## Bacteroides uniformis proteome after brief erythromycin exposure

Bacteroides uniformis, a common gut commensal, was grown anaerobically in mGAM medium to mid-exponential phase and exposed for 30 minutes to a low, sub-inhibitory concentration of erythromycin, a macrolide antibiotic that blocks protein synthesis by binding the large ribosomal subunit. Treated cultures were compared with untreated cultures split from the same flasks.

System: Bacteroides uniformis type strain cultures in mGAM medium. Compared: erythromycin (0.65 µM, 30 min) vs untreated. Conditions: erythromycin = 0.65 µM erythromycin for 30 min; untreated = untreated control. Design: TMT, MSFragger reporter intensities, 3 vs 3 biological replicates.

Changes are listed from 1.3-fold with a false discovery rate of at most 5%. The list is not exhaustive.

Of 1922 proteins tested, 1 was higher and none lower in “erythromycin” than in “untreated”.

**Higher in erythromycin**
gene name,accession,protein,fold change
BACUNI_01869,A7V2S7,"Glutamine amidotransferase, class I",1.5×

Erythromycin alone barely changed the proteome in this short exposure; a class I glutamine amidotransferase rose, but only modestly. In particular, the RND-type efflux pump that non-antibiotic drugs induce in this species did not rise.